ZNF689 (Zinc finger protein 689) in Homo sapiens

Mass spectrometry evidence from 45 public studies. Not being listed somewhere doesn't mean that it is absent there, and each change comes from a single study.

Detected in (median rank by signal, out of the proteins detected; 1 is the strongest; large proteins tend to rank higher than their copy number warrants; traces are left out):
  VL-17A cells; no. 1900 of 6100 (1 study)
  hESC-derived organoids; no. 2600 of 7200 (1 study)
  germinal vesicle oocytes; no. 2500 of 6000 (1 study)
  Flp-In T-REx 293 cells; no. 4100 of 8300 (1 study)
  cancer cell lines; no. 4300 of 7300 (1 study)
  HepG2 cells; no. 4500 of 7900 (2 studies, 3500 to 5600)
  Ramos cells; no. 4300 of 6600 (1 study)
  HEK293 cells; no. 5000 of 8700 (5 studies, 4500 to 6900)
  iPSC-derived neurons; no. 4900 of 8200 (2 studies, 4100 to 5700)
  HEK293T cells; no. 5000 of 8100 (6 studies, 3800 to 5800)
  HEK293 Flp-In cells; no. 5400 of 8400 (1 study)
  T-REx-293 cells; no. 5600 of 8900 (1 study)
  HCT116 cells; no. 5500 of 8300 (1 study)
  LS180 cells; no. 6300 of 11000 (1 study)
  D283 Med cells; no. 6000 of 9600 (1 study)
  NCI-H660 cells; no. 6200 of 9500 (1 study)
  Huh7 cells; no. 7300 of 11000 (1 study)

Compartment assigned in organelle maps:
  nucleus; NCI-H1568 cells, NCI-H1975 cells, NCI-H2009 cells, NCI-H727 cells, HEK293 cells
  high-density nucleosol, including ribosome; HCC827 cells, MCF7 cells, NCI-H322 cells, U251 cells

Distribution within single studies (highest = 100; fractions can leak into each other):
  MCF7 cells 100, LCC2 cells 85, HCC1937 cells 83, HCC70 cells 65, down to HCC1187 cells 49
  MCF7 cells 100, CAL-51 cells 87, HCC1143 cells 72, HCC38 cells 58, down to MDA-MB-157 cells 41
  HPB-ALL cells 100, MOLT-13 cells 65, MOLT-4 cells 63, PF-382 cells 59, down to SUP-B15 cells 31

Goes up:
  day 7 of neuronal induction vs undifferentiated iPSCs — human iPSC-derived cells carrying doxycycline-inducible NGN2, cultured feeder-free — 2× (n=3)
  day 14 of neuronal induction vs undifferentiated iPSCs — human iPSC-derived cells carrying doxycycline-inducible NGN2, cultured feeder-free — 1.8× (n=3)
  large cell neuroendocrine carcinoma vs adenocarcinoma — early-stage non-small cell lung cancer tumours — 1.4× (n=10)
  long-term estrogen deprivation vs parental regular medium — human MCF7 breast cancer cells — 1.6× (n=3)

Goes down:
  riboflavin-deficient vs 1 µM riboflavin medium, 144 h — human A375 melanoma cells — 1.7× (n=5)
  DMAC1 knockout vs wild type — human HEK293T cells — quantified only in wild type (n=3)
  NDUFA8 knockout vs wild type — human HEK293T cells — 4× (n=3)
  hydrogen peroxide (2 h, lysed 24 h later) vs untreated — proliferative early-passage human IMR90 lung fibroblasts — 1.8× (n=3)
  induced hepatocytes vs iPSCs, both control — induced hepatocytes differentiated from human iPSCs in culture vs human induced pluripotent stem cells — quantified only in iPSC control (n=5)
  Ngn2-induced neurons (18 days) vs hiPSCs — human hiPSC-derived Ngn2-induced neurons vs human hiPSCs — 4.1× (n=2)
  day 2 vs day 0 of neuronal differentiation — H9 human embryonic stem cells differentiating into induced neurons by NGN2 induction — 1.5× (n=2)
  day 4 vs day 0 of neuronal differentiation — H9 human embryonic stem cells differentiating into induced neurons by NGN2 induction — 1.7× (n=2)
  iPSC-derived endothelial cells (day 21) vs undifferentiated iPSCs — human iPSC-derived endothelial cells vs human induced pluripotent stem cells — 9.8× (n=3)
  day 17 of differentiation vs day 0 — human induced pluripotent stem cells differentiated into keratinocytes in culture — quantified only in Day 0 (n=5)
  compound T (48 h) vs DMSO — human LNCaP cells — 1.9× (n=3)
  compound T (48 h) vs DMSO — human NCI-H660 cells — 2.2× (n=3)

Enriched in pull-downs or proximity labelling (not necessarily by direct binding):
  organic solvent extraction followed by Ti4+-IMAC capture vs total cell lysate — human 293T cells — quantified only in Ti4+-IMAC capture (n=3)
  His6-Max pull-down vs His6-GFP control pull-down — His6-tagged bait pull-downs on m-IMAC columns from human MCF-7 cell lysate — 6.3× (n=3, technical repeats)

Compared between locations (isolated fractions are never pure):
  nucleus vs cytosol, resting cells — Homo sapiens CD4+ T cells — 2.3× higher (n=3)